## RUNX1 Runt-related transcription factor, Gallus gallus [A0A3Q2TTQ9]

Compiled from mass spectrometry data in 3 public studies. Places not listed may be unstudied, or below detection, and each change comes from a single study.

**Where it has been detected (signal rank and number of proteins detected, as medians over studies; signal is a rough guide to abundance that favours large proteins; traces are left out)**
- bursa of Fabricius (Gallus gallus with Reticuloendotheliosis virus); no. 2200 of 5600 (1 study)
- DT40 cells; no. 2700 of 5100 (2 studies, 2600 to 2800)

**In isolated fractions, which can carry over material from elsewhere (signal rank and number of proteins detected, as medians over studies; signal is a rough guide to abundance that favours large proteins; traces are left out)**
- DT40 cells, chromatin; no. 1300 of 5700 (1 study)